**ALPHAC-AD (AP-2 complex subunit alpha-2), Arabidopsis thaliana**

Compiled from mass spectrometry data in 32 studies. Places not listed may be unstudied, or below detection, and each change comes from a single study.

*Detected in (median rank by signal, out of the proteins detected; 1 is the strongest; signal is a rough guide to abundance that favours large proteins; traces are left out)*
leaf epidermis: #490 of 3700 (1 study)
leaf epidermis (Arabidopsis thaliana with Fusarium graminearum): #640 of 3600 (1 study)
cell suspension culture: #1200 of 4800 (1 study)
seed: #2200 of 7800 (1 study)
leaf: #1500 of 3200 (3 studies, 1000 to 1900)
whole plant: #2000 of 4900 (3 studies, 1700 to 6700)
root: #2500 of 7100 (4 studies, 1900 to 3000)
seedling: #2300 of 4700 (9 studies, middle half 1500 to 3100)
rosette: #2400 of 4600 (2 studies, 1200 to 3500)
shoot: #2500 of 5000 (2 studies, 1900 to 3200)
cultured cells: #2700 of 5100 (2 studies, 1200 to 4200)

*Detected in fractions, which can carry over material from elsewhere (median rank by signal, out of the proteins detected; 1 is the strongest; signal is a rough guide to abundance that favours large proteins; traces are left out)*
cultured cells, clathrin-coated vesicles: #24 of 3400 (1 study)
cell suspension culture, soluble fraction: #1300 of 6000 (1 study)
chloroplasts: #1100 of 3700 (1 study)

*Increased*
snap33-1 mutant vs wild type — 12-day-old Arabidopsis thaliana seedlings — 2.2× (n=3)

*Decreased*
carbon starvation vs control with carbon — Arabidopsis thaliana Col-0 plants — 1.9× (n=4)
carbon starvation vs control with carbon, in atg7 knockout — Arabidopsis thaliana plants — 1.6× (n=4)
nitrogen starvation vs control with nitrogen, in atg7 knockout — Arabidopsis thaliana plants — 1.5× (n=4)
carbon starvation vs control with carbon, in atg8 nine-gene mutant — Arabidopsis thaliana plants — 1.9× (n=4)

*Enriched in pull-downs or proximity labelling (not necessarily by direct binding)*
TML-GFP pull-down vs Col-0 control pull-down — anti-GFP pull-downs from 5-day-old Arabidopsis thaliana seedlings — quantified only in TML-GFP bait (n=3)
TML-AP-2μ-linker-GFP pull-down vs Col-0 control pull-down — anti-GFP pull-downs from 5-day-old Arabidopsis thaliana seedlings — quantified only in TML-AP2u-linker-GFP bait (n=3)
TurboID-YFP-LTI6b pull-down vs untagged rhm1-1 background — streptavidin pull-downs from biotin-treated rhm1-1 mutant seedlings expressing TurboID-YFP-LTI6b vs streptavidin pull-downs from biotin-treated rhm1-1 mutant seedlings without TurboID construct — 7.2× (n=3)